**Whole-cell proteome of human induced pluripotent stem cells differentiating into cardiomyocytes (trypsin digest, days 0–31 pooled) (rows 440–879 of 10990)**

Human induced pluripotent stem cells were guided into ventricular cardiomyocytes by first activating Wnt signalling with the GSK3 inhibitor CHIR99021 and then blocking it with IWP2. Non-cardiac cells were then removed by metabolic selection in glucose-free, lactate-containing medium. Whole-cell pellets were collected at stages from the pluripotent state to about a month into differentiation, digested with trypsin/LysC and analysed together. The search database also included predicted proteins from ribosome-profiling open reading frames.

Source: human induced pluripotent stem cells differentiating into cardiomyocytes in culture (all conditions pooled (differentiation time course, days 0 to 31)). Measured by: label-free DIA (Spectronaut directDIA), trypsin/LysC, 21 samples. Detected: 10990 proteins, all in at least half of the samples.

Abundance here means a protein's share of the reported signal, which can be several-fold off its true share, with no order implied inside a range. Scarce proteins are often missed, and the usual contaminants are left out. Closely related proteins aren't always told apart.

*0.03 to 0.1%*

| Gene | Protein id |
| --- | --- |
| ACAA2 | A0A0B4J2A4 |
| ACTL6A | O96019 |
| ACTN2 | P35609 |
| ACTR2 | P61160 |
| ACTR3 | P61158 |
| ADAR | P55265 |
| AHNAK | Q09666 |
| AIFM1 | O95831 |
| ALDH6A1 | Q02252 |
| ANP32A | P39687 |
| ANP32E | Q9BTT0 |
| ANXA2 | P07355 |
| AP2M1 | Q96CW1 |
| API5 | Q9BZZ5 |
| APRT | P07741 |
| ATAD3A | Q9NVI7 |
| ATIC | P31939 |
| ATP1B3 | P54709 |
| ATP5F1D | P30049 |
| ATP5ME | P56385 |
| ATP5MF-PTCD1 | G3V325 |
| CAP1 | Q01518 |
| CAPZA1 | P52907 |
| CAPZA2 | P47755 |
| CBX1 | P83916 |
| CBX3 | Q13185 |
| CDC5L | Q99459 |
| CDH2 | P19022 |
| CHD4 | A0A2R8Y521 |
| CIRBP | Q14011 |
| CISD1 | Q9NZ45 |
| CKMT1A | P12532 |
| CLDN6 | P56747 |
| CLIC4 | Q9Y696 |
| CNDP2 | Q96KP4 |
| CNN2 | Q99439 |
| CNPY2 | Q9Y2B0 |
| COX6B1 | P14854 |
| CPSF6 | Q16630 |
| CPVL | Q9H3G5 |
| CTNND1 | O60716 |
| CTTN | Q14247 |
| CXADR | P78310 |
| CYB5A | P00167 |
| CYB5B | O43169 |
| DAD1 | P61803 |
| DAZAP1 | Q96EP5 |
| DDX1 | Q92499 |
| DDX18 | Q9NVP1 |
| DECR1 | Q16698 |
| DHX15 | O43143 |
| DLD | P09622 |
| DNAJA2 | O60884 |
| DNMT3A | Q9Y6K1 |
| DNMT3B | Q9UBC3 |
| DPYSL2 | A0A1C7CYX9 |
| DSP | P15924 |
| DSTN | P60981 |
| E5RI56 | E5RI56 |
| ECH1 | Q13011 |
| ECHS1 | P30084 |
| ECI2 | O75521 |
| EIF2S1 | P05198 |
| EIF3A | Q14152 |
| EIF3B | P55884 |
| EIF3C | Q99613 |
| EIF4G1 | E7EUU4 |
| ENST00000412707_17 | ENST00000412707_17_17:71620977-71621433: |
| ENST00000546837_12 | ENST00000546837_12_12:55757514-55828658: |
| EPRS1 | P07814 |
| ERLIN2 | O94905 |
| ESYT1 | Q9BSJ8 |
| EZR | P15311 |
| FABP5 | Q01469 |
| FAU | P62861 |
| FEN1 | P39748 |
| FH | P07954 |
| FKBP10 | Q96AY3 |
| FKBP2 | P26885 |
| FKBP3 | Q00688 |
| FLOT2 | Q14254 |
| GAR1 | Q9NY12 |
| GLG1 | Q92896 |
| GLO1 | Q04760 |
| GLRX3 | O76003 |
| GLUD1 | P00367 |
| GNAI2 | P04899 |
| GTF2I | P78347 |
| H1-1 | Q02539 |
| H1-10 | A0A994J4R3 |
| HACD3 | Q9P035 |
| HADH | Q16836 |
| HDAC2 | Q92769 |
| HDGF | P51858 |
| HEXB | P07686 |
| HIBADH | P31937 |
| HP1BP3 | Q5SSJ5 |
| HSPA4 | P34932 |
| HSPH1 | Q92598 |
| HTRA1 | Q92743 |
| IARS1 | P41252 |
| IFITM3 | E9PS44 |
| IGF2BP2 | Q9Y6M1 |
| IMMT | Q16891 |
| IMPDH | A0A994J749 |
| KDM1A | O60341 |
| KRT7 | P08729 |
| LAMC1 | P11047 |
| LAMP2 | P13473 |
| LAMTOR1 | Q6IAA8 |
| LMAN2 | Q12907 |
| LMNB2 | Q03252 |
| LONP1 | K7EKE6 |
| LSM4 | Q9Y4Z0 |
| MAP4 | A0A804HKE7 |
| MAPRE1 | Q15691 |
| MARS1 | P56192 |
| MCM2 | P49736 |
| MCM4 | A0A3B3IT92 |
| MCM6 | Q14566 |
| MCM7 | P33993 |
| MLEC | Q14165 |
| MRPL12 | P52815 |
| MSH2 | P43246 |
| MSH6 | P52701 |
| MTCH2 | Q9Y6C9 |
| MTHFD1 | P11586 |
| MYBBP1A | Q9BQG0 |
| MYH1 | P12882 |
| MYH11 | P35749 |
| MYL12B/MYL12A | O14950 |
| NAP1L4 | A0A994J3W0 |
| NARS1 | O43776 |
| NAT10 | Q9H0A0 |
| NDUFA4 | O00483 |
| NDUFA5 | Q16718 |
| NDUFAB1 | O14561 |
| NDUFB10 | O96000 |
| NDUFS1 | P28331 |
| NDUFS3 | O75489 |
| NDUFV2 | P19404 |
| NES | P48681 |
| NOP2 | P46087 |
| NPC2 | P61916 |
| NUMA1 | Q14980 |
| OAT | P04181 |
| P4HA1 | P13674 |
| PA2G4 | Q9UQ80 |
| PARK7 | Q99497 |
| PCNA | P12004 |
| PCYOX1 | Q9UHG3 |
| PDLIM5 | Q96HC4 |
| PFKP | Q01813 |
| PGD | P52209 |
| PKP2 | Q99959 |
| PLEC | Q15149 |
| PNN | Q9H307 |
| PPP1CA | P62136 |
| PPP1CB | A0A8V8TRH9 |
| PPP2CB | P62714 |
| PRCP | P42785 |
| PRPF8 | Q6P2Q9 |
| PRXL2A | Q9BRX8 |
| PSMA7 | O14818 |
| PSMC2 | P35998 |
| PSMC3 | P17980 |
| PSMC4 | P43686 |
| PSMC5 | P62195 |
| PSMD2 | Q13200 |
| PTMA | P06454 |
| PUF60 | E9PQ56 |
| PYGB | P11216 |
| QKI | Q96PU8 |
| RAB10 | P61026 |
| RAB1A | P62820 |
| RAB1B | Q9H0U4 |
| RAB2A | P61019 |
| RAC1 | P63000 |
| RANBP1 | P43487 |
| RANBP2 | P49792 |
| RARS1 | P54136 |
| RBM39 | Q14498 |
| RBM4 | Q9BWF3 |
| RBM8A | Q9Y5S9 |
| RBPMS | Q93062 |
| RCN1 | Q15293 |
| RCN2 | Q14257 |
| RPL18A | Q02543 |
| RPL21 | P46778 |
| RPL22 | P35268 |
| RPL32 | P62910 |
| RPL35A | P18077 |
| RPL38 | P63173 |
| RPN2 | A0A994J5J1 |
| RPS24 | P62847 |
| RPS27L | Q71UM5 |
| RPS7 | P62081 |
| RRBP1 | Q9P2E9 |
| RTCB | Q9Y3I0 |
| RTN3 | O95197 |
| RUVBL2 | Q9Y230 |
| SAFB | Q15424 |
| SAFB2 | Q14151 |
| SCARB2 | Q14108 |
| SCP2 | P22307 |
| SDHA | P31040 |
| SEPHS1 | P49903 |
| SEPTIN2 | Q15019 |
| SERPINB9 | P50453 |
| SF1 | H7C561 |
| SF3A1 | Q15459 |
| SF3B3 | Q15393 |
| SLC25A11 | Q02978 |
| SLC25A12 | O75746 |
| SLC25A24 | Q6NUK1 |
| SLC3A2 | P08195 |
| SLIRP | Q9GZT3 |
| SMARCA4 | A0A2R8Y4P4 |
| SMARCA5 | O60264 |
| SMARCC1 | Q92922 |
| SMC3 | Q9UQE7 |
| SND1 | Q7KZF4 |
| SNRNP200 | O75643 |
| SNRPA | P09012 |
| SNRPA1 | P09661 |
| SNRPB | P14678 |
| SNRPD2 | P62316 |
| SNRPD3 | P62318 |
| SNRPE | P62304 |
| SNRPGP15 | A8MWD9 |
| SRSF10 | O75494 |
| SSR1 | P43307 |
| SSR4 | P51571 |
| SUCLG1 | P53597 |
| TAGLN | Q01995 |
| TALDO1 | P37837 |
| THRAP3 | Q9Y2W1 |
| TIMM44 | O43615 |
| TMED9 | Q9BVK6 |
| TMSB4X | P62328 |
| TMX1 | Q9H3N1 |
| TOMM70 | O94826 |
| TUBA1C | Q9BQE3 |
| UBE2I | P63279 |
| UBE2N | P61088 |
| UQCRB | P14927 |
| VAT1 | Q99536 |
| VDAC3 | Q9Y277 |
| WDR1 | A0A8V8TP22 |
| ZNF207 | O43670 |

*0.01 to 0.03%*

| Gene | Accession |
| --- | --- |
| AARS1 | P49588 |
| ACADM | P11310 |
| ACAT1 | P24752 |
| ACIN1 | E7EQT4 |
| ACLY | P53396 |
| AK2 | P54819 |
| AK3 | Q9UIJ7 |
| AKAP12 | Q02952 |
| ALDH3A2 | P51648 |
| ALDH4A1 | P30038 |
| ANK3 | Q12955 |
| ANP32B | Q92688 |
| AP2A1 | O95782 |
| APEH | P13798 |
| APMAP | Q9HDC9 |
| ARF4 | C9JAK5 |
| ARL6IP5 | O75915 |
| ARPC4 | P59998 |
| ASAH1 | A0A1B0GUA4 |
| ATP2B1 | P20020 |
| ATP5PB | P24539 |
| ATP6V1A | P38606 |
| BCAP31 | P51572 |
| CALD1 | Q05682 |
| CAND1 | Q86VP6 |
| CAPRIN1 | Q14444 |
| CARHSP1 | Q9Y2V2 |
| CBR1 | P16152 |
| CCAR1 | Q8IX12 |
| CD81 | P60033 |
| CDC42 | P60953 |
| CELF1 | G5EA30 |
| CHCHD3 | C9JRZ6 |
| CHTOP | A0AA34QVV3 |
| CISD2 | Q8N5K1 |
| CNN3 | Q15417 |
| COL18A1 | A0AAG2UW65 |
| COPA | P53621 |
| COX17 | Q14061 |
| COX6C | P09669 |
| COX7A2 | P14406 |
| CPSF7 | Q8N684 |
| CRABP2 | P29373 |
| CSTF2 | E7EWR4 |
| CTBP1 | Q13363 |
| CTNNA2 | P26232 |
| DARS1 | P14868 |
| DHCR24 | Q15392 |
| DHX29 | Q7Z478 |
| DSG2 | Q14126 |
| DYNC1H1 | Q14204 |
| EIF2S3 | P41091 |
| EIF3D | O15371 |
| EIF3F | O00303 |
| EIF3K | Q9UBQ5 |
| EIF4B | P23588 |
| EIF4G2 | D3DQV9 |
| ENST00000306125_3 | ENST00000306125_3_3:49096031-49104787:- |
| ENST00000596558_19 | ENST00000596558_19_19:18532171-18542949: |
| EPB41L2 | A0A994J5B1 |
| EPB41L3 | A0A0A0MRA8 |
| ERP44 | Q9BS26 |
| F11R | Q9Y624 |
| FLNB | O75369 |
| FUBP3 | Q96I24 |
| GET3 | O43681 |
| GLRX5 | Q86SX6 |
| GLS | O94925 |
| GMPS | P49915 |
| GNB2 | P62879 |
| GNS | P15586 |
| GSTO1 | P78417 |
| HCFC1 | P51610 |
| HDGFL2 | Q7Z4V5 |
| HDLBP | Q00341 |
| HIBCH | Q6NVY1 |
| HNRNPH2 | P55795 |
| IARS2 | Q9NSE4 |
| IGF2R | P11717 |
| IPO5 | O00410 |
| JUP | P14923 |
| KARS1 | Q15046 |
| KPNA4 | H7C4F6 |
| LAMB1 | P07942 |
| LARS1 | Q9P2J5 |
| LASP1 | Q14847 |
| LETM1 | O95202 |
| LRRC47 | Q8N1G4 |
| MANF | P55145 |
| MAT2A | P31153 |
| MEX3D | Q86XN8 |
| MFGE8 | Q08431 |
| MIX23 | Q4VC31 |
| MOGS | Q13724 |
| MRTO4 | Q9UKD2 |
| MSTRG.24366.4_3 | MSTRG.24366.4_3_3:180912685-180976289:+ |
| MSTRG.35584.5_X | MSTRG.35584.5_X_X:129447164-129523907:- |
| MSTRG.9401.1_14 | MSTRG.9401.1_14_14:23382042-23409612:- |
| MYEF2 | A0A0A0MQW0 |
| MYO19 | Q96H55 |
| NDUFA10 | O95299 |
| NDUFA13 | Q9P0J0 |
| NDUFB11 | Q9NX14 |
| NOLC1 | Q14978 |
| NOMO2 | Q5JPE7 |
| NPM3 | O75607 |
| NUTF2 | P61970 |
| OGDH | E9PCR7 |
| OSTC | Q9NRP0 |
| OXA1L | Q15070 |
| PDLIM1 | O00151 |
| PELP1 | Q8IZL8 |
| PLIN3 | O60664 |
| POR | P16435 |
| PPA1 | Q15181 |
| PPIF | P30405 |
| PPM1G | O15355 |
| PPT1 | A0A286YFL8 |
| PRMT1 | Q99873 |
| PRPS1 | P60891 |
| PSMA5 | P28066 |
| PSMB1 | P20618 |
| PSMC1 | P62191 |
| PSMD1 | Q99460 |
| PSMD11 | O00231 |
| PSMD12 | O00232 |
| PSMD3 | O43242 |
| PSME1 | Q06323 |
| PYCR2 | Q96C36 |
| RAD23B | P54727 |
| RALA | P11233 |
| RALY | Q9UKM9 |
| RAVER1 | A0A087WZ13 |
| RBM25 | P49756 |
| RPL35 | P42766 |
| RPL39/RPL39P5 | P62891 |
| RPS26 | P62854 |
| RPS27 | P42677 |
| RTRAF | Q9Y224 |
| SAP18 | O00422 |
| SEC61B | P60468 |
| SEPTIN9 | Q9UHD8 |
| SF3B5 | Q9BWJ5 |
| SF3B6 | Q9Y3B4 |
| SLC16A3 | O15427 |
| SLC1A5 | Q15758 |
| SLC25A13 | Q9UJS0 |
| SMARCE1 | B4DGM3 |
| SMC1A | Q14683 |
| SNRPD1 | P62314 |
| SOD2 | P04179 |
| SPCS2 | Q15005 |
| SPTBN2 | O15020 |
| SRRM1 | A9Z1X7 |
| SRRT | Q9BXP5 |
| SRSF11 | Q5T760 |
| STT3A | P46977 |
| SUGT1 | Q9Y2Z0 |
| SUMO1 | P63165 |
| SUMO2 | P61956 |
| SURF4 | O15260 |
| TCERG1 | A0A7P0T8N8 |
| TCOF1 | Q13428 |
| TFAM | Q00059 |
| TFRC | P02786 |
| TJP1 | A0A087X0K9 |
| TM9SF2 | Q99805 |
| TM9SF3 | Q9HD45 |
| TMEM109 | Q9BVC6 |
| TMEM205 | Q6UW68 |
| TNPO1 | Q92973 |
| TOMM40 | O96008 |
| TPR | P12270 |
| TPT1 | P13693 |
| TRA2B | P62995 |
| TSFM | P43897 |
| TXNDC17 | Q9BRA2 |
| UBAP2L | A0AA34QVE6 |
| UBE2L3 | P68036 |
| UBQLN1 | Q9UMX0 |
| UGDH | O60701 |
| UGGT1 | Q9NYU2 |
| USO1 | O60763 |
| USP14 | P54578 |
| USP5 | P45974 |
| VARS1 | P26640 |
| WARS1 | P23381 |
| WDR18 | Q9BV38 |
| XRN2 | Q9H0D6 |
| YWHAG | P61981 |